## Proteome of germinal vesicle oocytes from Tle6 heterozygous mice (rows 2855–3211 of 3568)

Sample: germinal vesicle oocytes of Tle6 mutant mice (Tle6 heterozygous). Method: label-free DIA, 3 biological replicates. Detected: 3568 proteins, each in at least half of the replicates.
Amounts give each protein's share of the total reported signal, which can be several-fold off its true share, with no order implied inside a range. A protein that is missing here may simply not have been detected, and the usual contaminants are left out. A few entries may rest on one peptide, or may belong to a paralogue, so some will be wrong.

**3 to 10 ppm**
* Abcd1 ATP-binding cassette sub-family D member 1
* Abhd11 sn-1-specific diacylglycerol lipase ABHD11
* Acd Adrenocortical dysplasia protein
* Afg2a ATPase family gene 2 protein homolog A
* Agtr2 Type-2 angiotensin II receptor
* Angel1 Protein angel homolog 1
* Anks1a Ankyrin repeat and SAM domain-containing protein 1A
* Ano6 Anoctamin-6
* Anxa11 Annexin A11
* Apip Methylthioribulose-1-phosphate dehydratase
* Aplp2 Amyloid beta precursor like protein 2
* Apoc1 Apolipoprotein C-I
* Appl1 DCC-interacting protein 13-alpha
* Arfip2 Arfaptin-2
* Arglu1 Arginine and glutamate-rich protein 1
* Arid1b AT-rich interactive domain-containing protein 1B
* Ark2n Protein ARK2N
* Arl6ip1 ADP-ribosylation factor-like protein 6-interacting protein 1
* Arvcf Splicing regulator ARVCF
* Asah1 Acid ceramidase
* Ascc1 Activating signal cointegrator 1 complex subunit 1
* Atp6v0a4 V-type proton ATPase 116 kDa subunit a 4
* Atp8a1 Phospholipid-transporting ATPase IA
* Atrn Attractin
* B4galt2 Beta-1,4-galactosyltransferase 2
* Basp1 Brain acid soluble protein 1
* Bcar1 Breast cancer anti-estrogen resistance protein 1
* Bcas2 Pre-mRNA-splicing factor SPF27
* Bdh1 D-beta-hydroxybutyrate dehydrogenase, mitochondrial
* Braf Serine/threonine-protein kinase B-raf
* Brwd1 Bromodomain and WD repeat-containing protein 1
* Bsdc1 BSD domain-containing protein 1
* Bud31 Protein BUD31 homolog
* Camsap1 Calmodulin-regulated spectrin-associated protein 1
* Ccdc126 Coiled-coil domain-containing protein 126
* Ccdc134 Coiled-coil domain-containing protein 134
* Cd177 CD177 antigen
* Cd200 OX-2 membrane glycoprotein
* Cdc42bpb Serine/threonine-protein kinase MRCK beta
* Cdc73 Parafibromin
* Cdh17 Cadherin-17
* Cdh3 Cadherin-3
* Cdk5rap3 CDK5 regulatory subunit-associated protein 3
* Celf2 CUGBP Elav-like family member 2
* Cenps Centromere protein S
* Cenpv Centromere protein V
* Cep41 Centrosomal protein of 41 kDa
* Chd1l Chromodomain-helicase-DNA-binding protein 1-like
* Chmp7 Charged multivesicular body protein 7
* Ciapin1 Anamorsin
* Cisd2 CDGSH iron-sulfur domain-containing protein 2
* Clcn7 H(+)/Cl(-) exchange transporter 7
* Clptm1l Lipid scramblase CLPTM1L
* Cmpk2 UMP-CMP kinase 2, mitochondrial
* Cnpy3 Protein canopy homolog 3
* Cog2 Conserved oligomeric Golgi complex subunit 2
* Col6a4 Collagen alpha-4(VI) chain
* Cpeb3 Cytoplasmic polyadenylation element-binding protein 3
* Cpsf6 Cleavage and polyadenylation specificity factor subunit 6
* Crls1 Cardiolipin synthase (CMP-forming)
* Crtap Cartilage-associated protein
* Cry1 Cryptochrome-1
* Csnk1g3 Casein kinase I isoform gamma-3
* Ctbp1 C-terminal-binding protein 1
* Ctnnbl1 Beta-catenin-like protein 1
* Ctr9 RNA polymerase-associated protein CTR9 homolog
* Ctsh Pro-cathepsin H
* Dag1 Dystroglycan 1
* Dap3 Small ribosomal subunit protein mS29
* Ddhd2 Triacylglycerol hydrolase DDHD2
* Ddx11 ATP-dependent DNA helicase DDX11
* Decr1 2,4-dienoyl-CoA reductase [(3E)-enoyl-CoA-producing], mitochondrial
* Dennd1a DENN domain-containing protein 1A
* Dicer1 Endoribonuclease Dicer
* Dkc1 H/ACA ribonucleoprotein complex subunit DKC1
* Dmap1 DNA methyltransferase 1-associated protein 1
* Dmxl2 DmX-like protein 2
* Dock1 Dedicator of cytokinesis protein 1
* Dolpp1 Dolichyldiphosphatase 1
* Dpy19l1 Protein C-mannosyl-transferase DPY19L1
* Dsn1 Kinetochore-associated protein DSN1 homolog
* Dynlrb1 Dynein light chain roadblock-type 1
* Ecd Protein ecdysoneless homolog
* Ect2 Protein ECT2
* Eef1e1 Eukaryotic translation elongation factor 1 epsilon-1
* Egfr Epidermal growth factor receptor
* Ehd1 EH domain-containing protein 1
* Eif2d Eukaryotic translation initiation factor 2D
* Elapor2 Endosome/lysosome-associated apoptosis and autophagy regulator family member 2
* Elovl1 Very long chain fatty acid elongase 1
* Elp1 Elongator complex protein 1
* Elp3 Elongator complex protein 3
* Emd Emerin
* Eny2 Transcription and mRNA export factor ENY2
* Epb41l3 Band 4.1-like protein 3
* Ephx2 Bifunctional epoxide hydrolase 2
* Epn2 Epsin-2
* Eral1 GTPase Era, mitochondrial
* Ergic2 Endoplasmic reticulum-Golgi intermediate compartment protein 2
* Ergic3 Endoplasmic reticulum-Golgi intermediate compartment protein 3
* Exoc3 Exocyst complex component 3
* Exoc7 Exocyst complex component 7
* Exosc1 Exosome complex component CSL4
* Exosc2 Exosome complex component RRP4
* F8a1 40-kDa huntingtin-associated protein
* Fadd FAS-associated death domain protein
* Fbxo21 F-box only protein 21
* Fbxo40 F-box only protein 40
* Fbxw11 F-box/WD repeat-containing protein 11
* Fen1 Flap endonuclease 1
* Fhod3 FH1/FH2 domain-containing protein 3
* Fkbp5 Peptidyl-prolyl cis-trans isomerase FKBP5
* Fkbp9 Peptidyl-prolyl cis-trans isomerase FKBP9
* Flot1 Flotillin-1
* Fmo5 Flavin-containing monooxygenase 5
* Fnta Protein farnesyltransferase/geranylgeranyltransferase type-1 subunit alpha
* Frmd8 FERM domain-containing protein 8
* Furin Furin
* Fxn Frataxin, mitochondrial
* Fyb2 FYN-binding protein 2
* Galnt1 Polypeptide N-acetylgalactosaminyltransferase 1
* Galnt12 Polypeptide N-acetylgalactosaminyltransferase 12
* Galt Galactose-1-phosphate uridylyltransferase
* Ghdc GH3 domain-containing protein
* Gins4 DNA replication complex GINS protein SLD5
* Gipc1 PDZ domain-containing protein GIPC1
* Gnpda1 Glucosamine-6-phosphate deaminase 1
* Golph3l Golgi phosphoprotein 3-like
* Gpr180 Integral membrane protein GPR180
* Gpr89 Golgi pH regulator
* Grsf1 G-rich sequence factor 1
* Gsk3b Glycogen synthase kinase-3 beta
* Gstm1 Glutathione S-transferase Mu 1
* Gucy2e Retinal guanylyl cyclase 1
* Gxylt1 Glucoside xylosyltransferase 1
* H2-Aa H-2 class II histocompatibility antigen, A-Q alpha chain
* Haus3 HAUS augmin-like complex subunit 3
* Hax1 HCLS1-associated protein X-1
* Herc2 E3 ubiquitin-protein ligase HERC2
* Hikeshi Protein Hikeshi
* Hint2 Adenosine 5'-monophosphoramidase HINT2
* Hmgn5 High mobility group nucleosome-binding domain-containing protein 5
* Hrob Homologous recombination OB-fold protein
* Hspa12a Heat shock 70 kDa protein 12A
* Hspa14 Heat shock 70 kDa protein 14
* Hspb1 Heat shock protein beta-1
* Ilkap Integrin-linked kinase-associated serine/threonine phosphatase 2C
* Inpp5k Inositol polyphosphate 5-phosphatase K
* Itgb3 Integrin beta-3
* Krt18 Keratin, type I cytoskeletal 18
* Lamc2 Laminin subunit gamma-2
* Las1l Ribosomal biogenesis protein LAS1L
* Lemd2 LEM domain-containing protein 2
* Leo1 RNA polymerase-associated protein LEO1
* Lgalsl Galectin-related protein
* Limd2 LIM domain-containing protein 2
* Limk2 LIM domain kinase 2
* Lrrc8a Volume-regulated anion channel subunit LRRC8A
* Lrrc8e Volume-regulated anion channel subunit LRRC8E
* Lsm12 Protein LSM12
* Map3k20 Mitogen-activated protein kinase kinase kinase 20
* Map3k5 Mitogen-activated protein kinase kinase kinase 5
* Map4k5 Mitogen-activated protein kinase kinase kinase kinase 5
* Marcks Myristoylated alanine-rich C-kinase substrate
* Mavs Mitochondrial antiviral-signaling protein
* Mboat2 Membrane-bound glycerophospholipid O-acyltransferase 2
* Mctp2 Multiple C2 and transmembrane domain-containing protein 2
* Mdc1 Mediator of DNA damage checkpoint protein 1
* Med17 Mediator of RNA polymerase II transcription subunit 17
* Med4 Mediator of RNA polymerase II transcription subunit 4
* Mest Mesoderm-specific transcript protein
* Mib1 E3 ubiquitin-protein ligase MIB1
* Mmut Methylmalonyl-CoA mutase, mitochondrial
* Mpdu1 Mannose-P-dolichol utilization defect 1 protein
* Mrpl13 Large ribosomal subunit protein uL13m
* Mrpl16 Large ribosomal subunit protein uL16m
* Mrpl37 Large ribosomal subunit protein mL37
* Mrps23 Small ribosomal subunit protein mS23
* Mrps26 Small ribosomal subunit protein mS26
* Mrps27 Small ribosomal subunit protein mS27
* Msh6 DNA mismatch repair protein Msh6
* Msto1 Protein misato homolog 1
* Mtnd5 NADH-ubiquinone oxidoreductase chain 5
* Mtpap Poly(A) RNA polymerase, mitochondrial
* Mtrex Exosome RNA helicase MTR4
* Mtss1 Protein MTSS 1
* Mttp Microsomal triglyceride transfer protein large subunit
* Mug1 Murinoglobulin-1
* Myadm Myeloid-associated differentiation marker
* Myo1d Unconventional myosin-Id
* Myo9b Unconventional myosin-IXb
* Ndufaf3 NADH dehydrogenase [ubiquinone] 1 alpha subcomplex assembly factor 3
* Nedd4 E3 ubiquitin-protein ligase NEDD4
* Neo1 Neogenin
* Ngrn Neugrin
* Nhp2 H/ACA ribonucleoprotein complex subunit 2
* Nipsnap3b Protein NipSnap homolog 3B
* Nudt21 Cleavage and polyadenylation specificity factor subunit 5
* Nup43 Nucleoporin Nup43
* Nup88 Nuclear pore complex protein Nup88
* Nxn Nucleoredoxin
* Oard1 ADP-ribose glycohydrolase OARD1
* Ogfod3 2-oxoglutarate and iron-dependent oxygenase domain-containing protein 3
* Orc4 Origin recognition complex subunit 4
* Otub2 Ubiquitin thioesterase OTUB2
* Oxnad1 Oxidoreductase NAD-binding domain-containing protein 1
* P01756 Ig heavy chain V region MOPC 104E
* Pacsin3 Protein kinase C and casein kinase II substrate protein 3
* Patj InaD-like protein
* Patl1 Protein PAT1 homolog 1
* Pawr PRKC apoptosis WT1 regulator protein
* Pcbp3 Poly(rC)-binding protein 3
* Pctp Phosphatidylcholine transfer protein
* Pdcd4 Programmed cell death protein 4
* Pdzd11 PDZ domain-containing protein 11
* Pik3ca Phosphatidylinositol 4,5-bisphosphate 3-kinase catalytic subunit alpha isoform
* Pitpnb Phosphatidylinositol transfer protein beta isoform
* Plekha7 Pleckstrin homology domain-containing family A member 7
* Plxna2 Plexin-A2
* Pnkp Bifunctional polynucleotide phosphatase/kinase
* Polg2 DNA polymerase subunit gamma-2
* Polr2h DNA-directed RNA polymerases I, II, and III subunit RPABC3
* Praf2 PRA1 family protein 2
* Prim1 DNA primase small subunit
* Prkdc DNA-dependent protein kinase catalytic subunit
* Prmt3 Protein arginine N-methyltransferase 3
* Prpf6 Pre-mRNA-processing factor 6
* Psip1 PC4 and SFRS1-interacting protein
* Psme4 Proteasome activator complex subunit 4
* Pspc1 Paraspeckle component 1
* Ptms Parathymosin
* Ptpn1 Tyrosine-protein phosphatase non-receptor type 1
* Ptpn2 Tyrosine-protein phosphatase non-receptor type 2
* Ptprj Receptor-type tyrosine-protein phosphatase eta
* Pusl1 tRNA pseudouridine synthase-like 1
* Q9CYI0 Protein Njmu-R1
* Rab3ip Rab-3A-interacting protein
* Rabep1 Rab GTPase-binding effector protein 1
* Rad50 DNA repair protein RAD50
* Ralgps2 Ras-specific guanine nucleotide-releasing factor RalGPS2
* Rap1gap2 Rap1 GTPase-activating protein 2
* Rbm17 Splicing factor 45
* Rbm27 RNA-binding protein 27
* Rbm39 RNA-binding protein 39
* Rcl1 RNA 3'-terminal phosphate cyclase-like protein
* Rdh14 Retinol dehydrogenase 14
* Reep6 Receptor expression-enhancing protein 6
* Reps1 RalBP1-associated Eps domain-containing protein 1
* Rfpl4a Ret finger protein-like 4A
* Rhog Rho-related GTP-binding protein RhoG
* Rp2 Protein XRP2
* Rpusd4 Pseudouridylate synthase RPUSD4, mitochondrial
* Rspo2 R-spondin-2
* Rwdd1 RWD domain-containing protein 1
* Secisbp2l Selenocysteine insertion sequence-binding protein 2-like
* Seh1l Nucleoporin SEH1
* Setd6 N-lysine methyltransferase SETD6
* Sgsm1 Small G protein signaling modulator 1
* Sgsm3 Small G protein signaling modulator 3
* Sh3bgrl2 SH3 domain-binding glutamic acid-rich-like protein 2
* Shq1 Protein SHQ1 homolog
* Shroom2 Protein Shroom2
* Sidt2 SID1 transmembrane family member 2
* Slc12a2 Solute carrier family 12 member 2
* Slc16a3 Monocarboxylate transporter 4
* Slc1a3 Excitatory amino acid transporter 1
* Slc25a22 Mitochondrial glutamate carrier 1
* Slc2a1 Solute carrier family 2, facilitated glucose transporter member 1
* Slc38a3 Sodium-coupled neutral amino acid transporter 3
* Slc39a10 Zinc transporter ZIP10
* Slc44a1 Choline transporter-like protein 1
* Slc6a9 Sodium- and chloride-dependent glycine transporter 1
* Slc8a1 Sodium/calcium exchanger 1
* Slc9a8 Sodium/hydrogen exchanger 8
* Slirp SRA stem-loop-interacting RNA-binding protein, mitochondrial
* Smarcd2 SWI/SNF-related matrix-associated actin-dependent regulator of chromatin subfamily D member 2
* Smg7 Nonsense-mediated mRNA decay factor SMG7
* Smg8 Nonsense-mediated mRNA decay factor SMG8
* Smpd1 Sphingomyelin phosphodiesterase
* Snupn Snurportin-1
* Snx1 Sorting nexin-1
* Snx16 Sorting nexin-16
* Soat1 Sterol O-acyltransferase 1
* Son Protein SON
* Spart Spartin
* Spdl1 Protein Spindly
* Spp2 Secreted phosphoprotein 24
* Srpra Signal recognition particle receptor subunit alpha
* Srsf10 Serine/arginine-rich splicing factor 10
* Stk38 Serine/threonine-protein kinase 38
* Stn1 CST complex subunit STN1
* Ston2 Stonin-2
* Stx2 Syntaxin-2
* Stx4 Syntaxin-4
* Stxbp3 Syntaxin-binding protein 3
* Stxbp4 Syntaxin-binding protein 4
* Sumf1 Formylglycine-generating enzyme
* Synrg Synergin gamma
* Syt5 Synaptotagmin-5
* Tacc1 Transforming acidic coiled-coil-containing protein 1
* Taok1 Serine/threonine-protein kinase TAO1
* Tbc1d13 TBC1 domain family member 13
* Tbc1d14 TBC1 domain family member 14
* Tcea3 Transcription elongation factor A protein 3
* Tcf25 Ribosome quality control complex subunit TCF25
* Tcl1a T-cell leukemia/lymphoma protein 1A
* Tdp1 Tyrosyl-DNA phosphodiesterase 1
* Tdrd12 Putative ATP-dependent RNA helicase TDRD12
* Tent5b Terminal nucleotidyltransferase 5B
* Tesk2 Dual specificity testis-specific protein kinase 2
* Tex19.2 Testis-expressed protein 19.2
* Them4 Acyl-coenzyme A thioesterase THEM4
* Thumpd3 tRNA (guanine(6)-N(2))-methyltransferase THUMP3
* Timm17a Mitochondrial import inner membrane translocase subunit Tim17-A
* Tinf2 TERF1-interacting nuclear factor 2
* Tiprl TIP41-like protein
* Tkfc Triokinase/FMN cyclase
* Tmem185a/Tmem185b Transmembrane protein 185A
* Tmem192 Transmembrane protein 192
* Tmem205 Transmembrane protein 205
* Tmem72 Transmembrane protein 72
* Tmem97 Sigma intracellular receptor 2
* Tmx4 Thioredoxin-related transmembrane protein 4
* Top2a DNA topoisomerase 2-alpha
* Tpm2 Tropomyosin beta chain
* Tppp3 Tubulin polymerization-promoting protein family member 3
* Trappc6b Trafficking protein particle complex subunit 6B
* Trim36 E3 ubiquitin-protein ligase Trim36
* Tsc2 Tuberin
* Ttc33 Tetratricopeptide repeat protein 33
* Ttc39a Tetratricopeptide repeat protein 39A
* Ttn Titin
* Txn2 Thioredoxin, mitochondrial
* Txnl4a Thioredoxin-like protein 4A
* Ubac1 Ubiquitin-associated domain-containing protein 1
* Ube2h Ubiquitin-conjugating enzyme E2 H
* Ube3c Ubiquitin-protein ligase E3C
* Usp38 Ubiquitin carboxyl-terminal hydrolase 38
* Usp39 Ubiquitin carboxyl-terminal hydrolase 39
* Uxs1 UDP-glucuronic acid decarboxylase 1
* Vps28 Vacuolar protein sorting-associated protein 28 homolog
* Vps9d1 VPS9 domain-containing protein 1
* Vrtn Vertnin
* Vwa8 von Willebrand factor A domain-containing protein 8
* Washc3 WASH complex subunit 3
* Washc4 WASH complex subunit 4
* Washc5 WASH complex subunit 5
* Wdhd1 WD repeat and HMG-box DNA-binding protein 1
* Wdr11 WD repeat-containing protein 11
* Wdr91 WD repeat-containing protein 91
* Wdsub1 WD repeat, SAM and U-box domain-containing protein 1
* Wrnip1 ATPase WRNIP1
* Wwp2 NEDD4-like E3 ubiquitin-protein ligase WWP2
* Xpo5 Exportin-5
* Ykt6 Synaptobrevin homolog YKT6
* Zfr Zinc finger RNA-binding protein
* Zfyve19 Abscission/NoCut checkpoint regulator